**Canis lupus Myosin heavy chain 11 (MYH11)**

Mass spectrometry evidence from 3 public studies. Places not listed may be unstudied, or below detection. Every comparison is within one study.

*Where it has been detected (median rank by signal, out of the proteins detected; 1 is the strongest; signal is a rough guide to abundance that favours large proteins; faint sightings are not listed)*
- mammary tumor — #29 of 2000 (1 study)

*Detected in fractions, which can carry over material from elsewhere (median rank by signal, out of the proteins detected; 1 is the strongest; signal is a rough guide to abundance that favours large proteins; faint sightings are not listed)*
- distal colon, mucus — #130 of 3600 (1 study)
- proximal colon, mucus — #170 of 3200 (1 study)
- ileum, mucus — #170 of 3100 (1 study)
- duodenum, mucus — #190 of 3300 (1 study)
- jejunum, mucus — #200 of 3500 (1 study)
- cecum, mucus — #200 of 2700 (1 study)

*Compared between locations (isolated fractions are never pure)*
- pooled cerebrospinal fluid from dogs | SEC fraction 3 vs SEC fraction 5 | 5.3x lower (n=3)